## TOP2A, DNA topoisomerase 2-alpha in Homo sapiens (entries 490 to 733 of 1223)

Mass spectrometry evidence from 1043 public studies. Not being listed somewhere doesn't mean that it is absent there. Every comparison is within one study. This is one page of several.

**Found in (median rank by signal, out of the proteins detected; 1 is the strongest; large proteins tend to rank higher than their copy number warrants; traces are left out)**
skeletal muscle | rank 2400 of 4900 (2 studies, 1800 to 3000)
pluripotent stem cell-derived neurons | rank 2200 of 4100 (1 study)
kidney tubular epithelial cells | rank 3300 of 9200 (1 study)
breast tumor | rank 2200 of 4100 (3 studies, 1900 to 2500)
THP-1 macrophages | rank 2600 of 5500 (6 studies, 860 to 3700)
thymus | rank 1900 of 3100 (1 study)
iPSC-derived macrophages | rank 3000 of 7200 (2 studies, 2500 to 3500)
lung tumor | rank 2600 of 5300 (2 studies, 2200 to 3100)
HCT-15 cells | rank 2800 of 5900 (2 studies, 1300 to 4300)
lentoid bodies | rank 3400 of 8700 (1 study)
JSQ-3 cells | rank 2100 of 3300 (1 study)
colorectal tumor | rank 2900 of 6100 (3 studies, 2600 to 3500)
double-positive cells | rank 2800 of 5800 (1 study)
UPMD2 cells | rank 2100 of 3200 (1 study)
IMR-90 cells | rank 3200 of 7500 (1 study)
UPMM3 cells | rank 2100 of 3200 (1 study)
brain organoids (Homo sapiens with Oropouche virus) | rank 2700 of 5200 (1 study)
Tig120 fibroblasts | rank 2200 of 3500 (1 study)
melanoma | rank 3300 of 7300 (3 studies, 1900 to 3900)
intracellular in epithelial cells (Pseudomonas aeruginosa with Homo sapiens) | rank 2500 of 4200 (1 study)
RCC4 cells | rank 3000 of 6300 (1 study)
iPSC-derived retinal pigment epithelium | rank 3400 of 7600 (1 study)
glioblastoma primary cells | rank 2200 of 3200 (1 study)
QH cells | rank 2300 of 3500 (1 study)
KGN cells | rank 2500 of 4200 (2 studies, 1600 to 3500)
SK-HEP-1 cells | rank 2400 of 3600 (1 study)
aortic smooth muscle cells | rank 2900 of 5300 (1 study)
MUTZ-3 cells | rank 2600 of 4200 (1 study)
lymphoma cell lines | rank 3800 of 9100 (1 study)
aortic endothelial cells | rank 3700 of 8600 (1 study)
AML blasts | rank 3100 of 5800 (2 studies, 2900 to 3200)
head and neck squamous cell carcinoma tumor | rank 3900 of 9200 (1 study)
brain endothelial cells | rank 3700 of 8500 (1 study)
parietal cortex | rank 2500 of 3700 (1 study)
NLF cells | rank 2400 of 3600 (1 study)
LX-2 cells | rank 3500 of 7300 (2 studies, 2000 to 4900)
sperm | rank 2900 of 5000 (3 studies, 830 to 2900)
patient-derived tumoroids | rank 3300 of 6600 (1 study)
bladder cancer cell lines | rank 2900 of 4900 (1 study)
kidney tubules | rank 2900 of 5000 (1 study)
BT40 cells | rank 2800 of 4600 (1 study)
liver metastasis | rank 3500 of 7000 (1 study)
skin-derived mast cells | rank 2700 of 4100 (1 study)
HUVEC | rank 3500 of 6500 (5 studies, 1500 to 4700)
jejunal enteroids | rank 3500 of 6700 (1 study)
liver | rank 3400 of 6300 (2 studies, 1600 to 5200)
brain | rank 2700 of 3800 (1 study)
mesangial cells | rank 3600 of 6800 (1 study)
HFFF-TERT fibroblasts (Homo sapiens with human cytomegalovirus) | rank 3400 of 5800 (1 study)
THP-1 macrophages (Homo sapiens with Vaccinia virus) | rank 3800 of 7200 (1 study)
lung microvascular endothelial cells | rank 3100 of 4600 (1 study)
iPSC-derived endothelial cells | rank 3800 of 6700 (1 study)
iPSC-derived astrocytes | rank 3700 of 6100 (2 studies, 2700 to 4600)
colon goblet cells | rank 3900 of 6800 (1 study)
cardiac organoids | rank 4000 of 6600 (1 study)
retinal pigment epithelium | rank 4200 of 7100 (1 study)
neurons | rank 3800 of 5800 (1 study)
valve interstitial cells | rank 4400 of 7600 (1 study)
kidney endothelial cells | rank 4700 of 8500 (1 study)
KM12C cells | rank 4300 of 6800 (1 study)
lung endothelial cells | rank 4800 of 8500 (1 study)
GSC456 glioblastoma stem cells | rank 4600 of 7000 (1 study)
prostate cancer organoids | rank 4900 of 7100 (1 study)
cardiac endothelial cells | rank 5900 of 8400 (1 study)

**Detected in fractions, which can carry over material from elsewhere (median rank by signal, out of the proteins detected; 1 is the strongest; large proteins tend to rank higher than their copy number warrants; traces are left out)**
Huh7 cells, nucleus | rank 8 of 4200 (1 study)
KBM-7 cells, chromatin | rank 21 of 3200 (1 study)
RPE1 cells, chromatin | rank 44 of 4600 (1 study)
HAP1 cells, nucleus | rank 32 of 2400 (1 study)
HEK293 cells, chromatin | rank 48 of 4500 (1 study)
SK-BR-3 cells, membranes | rank 36 of 2500 (1 study)
fibroblasts, nucleus (Homo sapiens with Murine respirovirus) | rank 76 of 6600 (1 study)
fibroblasts, nucleus | rank 86 of 6600 (1 study)
U2OS cells, chromatin | rank 66 of 3600 (2 studies, 63 to 70)
REH cells, nucleus | rank 47 of 1400 (1 study)
breast cancer bone metastatic cells, Dact1 condensates | rank 51 of 1100 (1 study)
PNT2 cells, membranes | rank 89 of 3000 (1 study)
HEK293T cells, FUS droplets | rank 86 of 2400 (1 study)
ARH-77 cells, cell surface | rank 140 of 2500 (1 study)
HEK293F cells, nucleus | rank 200 of 5100 (1 study)
KOPN-8 cells, cell surface | rank 140 of 2100 (1 study)
Jurkat cells, nucleus | rank 130 of 1900 (1 study)
SupT1 cells, virions (Homo sapiens with Human immunodeficiency virus 1) | rank 62 of 370 (1 study)
HEK293T cells, polyG inclusions | rank 73 of 520 (1 study)
SEM cells, cell surface | rank 170 of 2400 (1 study)
HEK293 cells, Sarkosyl-soluble fraction | rank 200 of 3300 (1 study)
SUP-B15 cells, cell surface | rank 170 of 2300 (1 study)
SU-DHL-5 cells, chromatin | rank 210 of 3400 (1 study)
HCT116 cells, nucleoli | rank 120 of 970 (1 study)
H1299 cells, nuclear inclusions | rank 210 of 3300 (1 study)
K562 cells, lysosomes | rank 250 of 3700 (1 study)
RS4;11 cells, cell surface | rank 210 of 2600 (1 study)
HEK293 cells, nucleus | rank 150 of 1200 (1 study)
myoblasts, membranes | rank 250 of 3000 (1 study)
U2OS cells, nucleus | rank 230 of 2300 (2 studies, 220 to 240)
glioblastoma cells, mitochondria-associated membranes | rank 420 of 7500 (1 study)
MIHA cells, extracellular vesicles | rank 210 of 1800 (1 study)
RPE-1 cells, cell-derived extracellular matrix | rank 170 of 1200 (1 study)
BV-173 cells, cell surface | rank 260 of 2500 (1 study)
HEK293T cells, microsomes | rank 410 of 6400 (1 study)
fibroblasts, organelles | rank 420 of 6700 (1 study)
HEK293 cells, polysome fractions 11-20 | rank 250 of 2300 (1 study)
BEL-1 cells, cell surface | rank 260 of 2300 (1 study)
HEK293T cells, lysosomes | rank 300 of 2700 (1 study)
MIA PaCa-2 cells, membranes | rank 280 of 2300 (1 study)
U2OS cells, mitochondria | rank 280 of 2100 (1 study)
HL-60 cells, nucleus | rank 250 of 1600 (2 studies, 170 to 330)
naive pluripotent stem cells, chromatin | rank 480 of 5600 (1 study)
BEAS-2B cells, nucleus | rank 380 of 3600 (1 study)
Jurkat cells, extracellular vesicles | rank 360 of 3100 (2 studies, 110 to 610)
AMO-1 cells, cell surface | rank 330 of 2400 (2 studies, 210 to 450)
lung cancer cell lines, culture medium | rank 450 of 4100 (1 study)
K562 cells, lysosomal insoluble fraction | rank 420 of 3600 (1 study)
primary NK cells, extracellular vesicles | rank 290 of 1700 (1 study)
HEK293T cells, extracellular vesicles | rank 410 of 3400 (2 studies, 380 to 440)
kidney organoids, extracellular matrix | rank 420 of 3500 (1 study)
LAPC-4 cells, extracellular vesicles | rank 540 of 5600 (1 study)
EBV B lymphoblastoid cells, cell surface | rank 390 of 2700 (1 study)
REH cells, cell surface | rank 360 of 2300 (1 study)
HEK293 cells, nucleoplasm | rank 460 of 3700 (2 studies, 240 to 680)
TOM-1 cells, cell surface | rank 360 of 2300 (1 study)
HEK293 cells, exported nanoparticle-condensate complexes | rank 390 of 2500 (1 study)
MCF7 cells, extracellular vesicles | rank 250 of 940 (1 study)
PANC-1 cells, extracellular vesicles | rank 420 of 2500 (1 study)
L363 cells, cell surface | rank 460 of 3000 (1 study)
Caco-2 cells, membranes | rank 440 of 2600 (1 study)
HCT116 cells, nucleus | rank 440 of 2700 (3 studies, 55 to 650)
pancreatic cancer cell lines, culture medium | rank 570 of 4100 (1 study)
NCCIT cells, membranes | rank 520 of 3400 (1 study)
RPMI 8226 cells, cell surface | rank 480 of 2900 (2 studies, 410 to 540)
fibroblasts, organelles (Homo sapiens with Murine respirovirus) | rank 740 of 6700 (1 study)
MDA-MB-231 cells, nucleus | rank 640 of 4600 (1 study)
Huh7 cells, cytoplasm | rank 740 of 5700 (1 study)
HBEC34-KT cells, culture medium | rank 730 of 5000 (1 study)
virions (Zaire ebolavirus with Homo sapiens) | rank 620 of 3300 (1 study)
colorectal cancer cell lines, culture medium | rank 680 of 4100 (1 study)
KM12L4a cells, culture medium | rank 570 of 2700 (1 study)
HAP1 cells, mitochondria | rank 580 of 2700 (1 study)
HEK293 cells, mitochondria | rank 960 of 6900 (3 studies, 470 to 1600)
A549 cells, nucleus | rank 460 of 1500 (1 study)
HEK293 cells, polysome fractions 9-10 | rank 630 of 2900 (1 study)
pancreatic cancer cell lines, nucleus | rank 640 of 2800 (1 study)
foreskin fibroblasts, nucleus | rank 810 of 4500 (1 study)
NCI-H358 cells in decellularized lung scaffold, extracellular matrix extract (Homo sapiens with Rattus norvegicus) | rank 690 of 3000 (1 study)
cancer-associated fibroblasts, culture medium | rank 810 of 4100 (1 study)
16HBE14o- cells, microvesicles | rank 780 of 3800 (1 study)
HEK293F cells, sucrose cushion pellet | rank 590 of 2000 (1 study)
KE-37 cells, centrosomes | rank 720 of 3000 (1 study)
trophectoderm stem cells, nanovesicles | rank 610 of 2100 (1 study)
iPSC-derived astrocytes, extracellular vesicles (Homo sapiens with JC polyomavirus) | rank 820 of 3600 (1 study)
BLaER1 cells, chromatin | rank 940 of 4800 (1 study)
IMR-90 cells, insoluble fraction | rank 1200 of 7300 (1 study)
MDA-MB-231 cells, culture medium | rank 750 of 2700 (1 study)
A549 cells, late endosomes (Homo sapiens with Influenza A virus) | rank 1300 of 7200 (1 study)
K562 cells, NP-40-soluble fraction | rank 1200 of 5400 (1 study)
metastatic melanoma tissue, extracellular vesicles | rank 1300 of 6000 (1 study)
rhabdomyosarcoma cells, membranes | rank 980 of 3300 (1 study)
iPSC-derived cardiac fibroblast matrix, decellularized extracellular matrix | rank 1500 of 5700 (1 study)

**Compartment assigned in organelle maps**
chromatin | U2OS cells, THP-1 cells, CFBE41o- cells, A549 cells
nucleus | NCI-H1975 cells, NCI-H2009 cells, NCI-H727 cells, U2OS cells, HEK293 cells

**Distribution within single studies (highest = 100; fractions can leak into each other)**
HCC1954 cells 100, SK-BR-3 cells 100, LCC2 cells 78, HCC1937 cells 70, down to HCC70 cells 57
HCC1599 cells 100, MDA-MB-231 cells 72, HCC1937 cells 65, MDA-MB-468 cells 46, down to SUM185PE cells 29
induced pluripotent stem cells 100, cortical neurons 46, neural progenitor cells 34
induced pluripotent stem cells 100, embryoid bodies 71, foreskin fibroblasts 27
induced pluripotent stem cells 100, HT-29 cells 49, RKO cells 43
embryonic stem cells 100, embryoid bodies 58, foreskin fibroblasts 39
embryonic stem cells 100, embryoid bodies 39, foreskin fibroblasts 34
SEM cells cell surface 100, KOPN-8 cells cell surface 85, SUP-B15 cells cell surface 70, RS4;11 cells cell surface 53, down to EBV B lymphoblastoid cells cell surface 28
HEL92.1.7 cells 100, SIG-M5 cells 98, THP-1 cells 91, UT-7 cells 90, down to ME-1 cells 22
RPMI-7951 cells 100, G-361 cells 80, SK-MEL-1 cells 80, SH-4 cells 79, down to A375 cells 20
HPB-ALL cells 100, MOLT-17 cells 91, RPMI-8402 cells 77, SUP-B15 cells 73, down to COG-LL-394h cells 25
KYSE-270 cells 100, SU.86.86 cells 65, COR-L24 cells 42, TT cells 34
embryonic stem cells 100, 2102Ep cells 29
SK-BR-3 cells membranes 100, PNT2 cells membranes 66, Caco-2 cells membranes 26
induced pluripotent stem cells 100, HUVEC 2, iPSC-derived endothelial cells 2
fractions of trophectoderm stem cells: nanovesicles 100, whole 94
Jurkat cells 100, HEK293T cells 62, CAL-33 cells 27, SK-N-AS cells 25
U2OS cells 100, HEK293T cells 68, RPE1 cells 62, HCT116 cells 44
Hep3B cells 100, PH5CH hepatocytes 94, HuH-6 cells 93, Huh7 cells 90, down to SNU-182 cells 43
NCI-H2030 cells 100, K562 cells 89, Jurkat cells 79, BLM cells 53, down to SK-MEL-2 cells 22
lung cancer cell lines culture medium 100, pancreatic cancer cell lines culture medium 79, colorectal cancer cell lines culture medium 62, cancer-associated fibroblasts culture medium 54
HPAC cells 100, SW1990 cells 91, MIA PaCa-2 cells 88, PANC-1 cells 80, down to AsPC-1 cells 46
K562 cells 100, Jurkat cells 87, A549 cells 83, HEK293 cells 37, down to LNCaP cells 2
PH5CM-LTb1 cells 100, PH5CH-LTm cells 95, Hep3B cells 80, PH5CH cells 74, down to SNU-387 cells 34
NCI-H23 cells culture medium 100, NCI-H1975 cells culture medium 46, NCI-H1437 cells culture medium 37
GIN8 cells 100, GIN31 cells 53, GIN28 cells 44, astrocytes 26
IGROV1 cells 100, ES-2 cells 100, NIH:OVCAR-3 cells 93, OVSAHO cells 81, down to CaOV3 cells 45
fractions of neural stem cells: nucleus 100, cytosol 6, whole 4
K562 cells 100, NOMO-1 cells 81, MOLM-16 cells 49
MDA-MB-231 cells 100, BT-549 cells 72, MCF10A cells 46
fractions of HEK293T cells: whole 100, microsomes 82, REEP5-positive ER membrane vesicles 48
fractions of HEK293T cells: whole 100, SEC61b-positive ER membrane vesicles 44, microsomes 43
fractions of MDA-MB-231 cells: small extracellular vesicles 100, blebbisomes 36, large extracellular vesicles 25, motile vesicles 22

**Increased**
CR-1-31-B (10 nM, 36 h) vs DMSO, in human A375 melanoma cells: 2.4× (n=4)
CR-1-31-B (10 nM, 36 h) vs DMSO, in BRAF-inhibitor-resistant human A375R melanoma cells selected with PLX4032: 1.9× (n=4)
adrenocortical tumour vs normal adrenal tissue, in adrenal gland tissue from children: 3.4× (n=32)
EBV infection (4 days) vs uninfected, in primary B cells isolated from human peripheral blood and cultured: 16× (n=3)
EBV infection (7 days) vs uninfected, in primary B cells isolated from human peripheral blood and cultured: 13× (n=3)
EBV infection (14 days) vs uninfected, in primary B cells isolated from human peripheral blood and cultured: 11× (n=3)
EBV infection (28 days) vs uninfected, in primary B cells isolated from human peripheral blood and cultured: 7.7× (n=3)
3D culture vs 2D culture, in human C3A hepatocellular carcinoma cells: 3× (n=3)
96 h after BCR stimulation vs before stimulation, in primary chronic lymphocytic leukemia B cells from peripheral blood of patients, cultured ex vivo: quantified only in 96 h (n=6)
colon tumour vs non-tumour mucosa, in extracellular vesicles isolated from the interstitium of human colon tissue: 5× (n=10)
colorectal cancer tumor vs adjacent normal tissue, in colon tissue from colorectal cancer patients: 4.3× (n=45)
BRG1 knockout after 8 months vs early time point, in human HCT116 colorectal cancer cells: 1.3× (n=2)
auranofin vs untreated control, in human HCT116 colorectal carcinoma cells: 1.5× (n=3)
CSC-enriched spheroids in serum-free 3D culture vs adherent parental cells in serum-containing medium, in human HCT116 colorectal cancer cells: 7.7× (n=3)
heat shock vs control, in crude chromatin fraction of human HEK293 cells: 2.5× (n=3)
heat shock followed by recovery vs control, in crude chromatin fraction of human HEK293 cells: 2.5× (n=3)
MRPS31 knockout vs wild type, in human HEK293 cells: 2× (n=4)
ATP5MG-tFT vs ILE-Deg-tFT expression, in human HEK293 Flp-In T-REx cells: 1.9× (n=4)
hypoxia (1% O2, 1 week) vs normoxia (21% O2), in human HEK293 wild-type cells: 1.9× (n=3)
chronic heat stress 39 °C for 1 day vs 37 °C, wild type, in human HEK293T cells: 2.2× (n=3)
chronic heat stress 39 °C for 1 day vs 37 °C, Hsp90α knockout, in human HEK293T cells: 2.3× (n=3)
TSPAN3 overexpression vs CD63 overexpression, in extracellular vesicles from human HEK-293T cells: 1.7× (n=3)
DMAC1 knockout vs wild type, in human HEK293T cells: 1.5× (n=3)
MG132 vs DMSO in complete medium, in human HEK293T cells: 1.6× (n=4)
MLN4924 vs DMSO in complete medium, in human HEK293T cells: 2× (n=4)
PNPLA3-I148M vs wild-type PNPLA3, in human Hep3B hepatoma cells with endogenous PNPLA3 (HiBiT-tagged): 1.5× (n=8)
PNPLA3-I148M vs wild-type PNPLA3, both treated with oleic acid for 16 h, in human Hep3B hepatoma cells with endogenous PNPLA3 (HiBiT-tagged): 1.4× (n=8)
HCMV infection (48 h) vs mock, in wild-type cells, in human HFF-1 foreskin fibroblasts: 4.6× (n=4)
HCMV infection (72 h) vs mock, in wild-type cells, in human HFF-1 foreskin fibroblasts: 7.4× (n=4)
HCMV infection (48 h) vs mock, in ZAP knockout cells, in human HFF-1 foreskin fibroblasts: 3.5× (n=4)
HCMV infection (72 h) vs mock, in ZAP knockout cells, in human HFF-1 foreskin fibroblasts: 7× (n=4)
6 h (S phase) vs 0 h after release from palbociclib arrest, in human hTERT-RPE-1 cells synchronised with palbociclib: 1.9× (n=2)
10 h (G2) vs 0 h after release from palbociclib arrest, in human hTERT-RPE-1 cells synchronised with palbociclib: 3.9× (n=2)
15 h (M/early G1) vs 0 h after release from palbociclib arrest, in human hTERT-RPE-1 cells synchronised with palbociclib: 5.9× (n=2)
poliovirus (4 h) vs mock, in polysomes isolated from human Huh7 cells: 2.4× (n=3)
FAM134A/B/C, TEX264 and CCPG1 quintuple knockout vs wild type, in day-12 induced neurons derived from human H9 embryonic stem cells: 1.6× (n=3)
CCPG1 loss added to FAM134A/B/C and TEX264 quadruple knockout (quintuple vs quadruple knockout), in day-12 induced neurons derived from human H9 embryonic stem cells: 1.5× (n=3)
ATG12 knockout vs wild type, in day-12 induced neurons derived from human H9 embryonic stem cells: 1.4× (n=3)
iPSC 201B7 vs parental dermal fibroblasts, in human induced pluripotent stem cells 201B7 vs human dermal fibroblasts HDF1388 in culture: 18× (n=3)
JC polyomavirus infection (day 28) vs mock infection, in small extracellular vesicles from the supernatant of human iPSC-derived astrocytes: quantified only in JCPyV D28 (n=4)
pitavastatin plus GGPP vs pitavastatin alone, in BRAF-inhibitor resistant cells, in human K029A melanoma cells: 2.1× (n=3)
PUM2 siRNA vs non-targeting siRNA, in human KGN granulosa tumor cells: 3.3× (n=3)
hypoxia (1% O2, 48 h) then 5-day normoxic recovery vs normoxia at day 25, in iPSC-derived kidney organoids at day 25 of differentiation: 1.5× (n=4)
CL1-5 cell line vs CL1-0 cell line, in membrane proteins from human lung adenocarcinoma cell lines: 2.4× (n=3)
squamous cell carcinoma vs adenocarcinoma, in early-stage non-small cell lung cancer tumours: 1.5× (n=32)
large cell carcinoma vs adenocarcinoma, in early-stage non-small cell lung cancer tumours: 1.6× (n=22)
large cell neuroendocrine carcinoma vs adenocarcinoma, in early-stage non-small cell lung cancer tumours: 2.5× (n=10)
Melbourne Medium vs conventional DMEM, both in 2D culture, in human MCF-7 breast cancer cells: 1.5× (n=4)
long-term estrogen-deprived (LTED) vs parental, both serum-starved and unstimulated, in human MCF7 breast cancer cells: 1.5× (n=3)
tamoxifen-resistant (TAMR) vs parental, both serum-starved and unstimulated, in human MCF7 breast cancer cells: 1.8× (n=3)
cisplatin-resistant vs cisplatin-sensitive, in human MDA-MB-231 triple-negative breast cancer cells: 1.5× (n=3)
Melbourne Medium vs conventional DMEM, both in 2D culture, in human MDA-MB-231 breast cancer cells: 2.1× (n=4)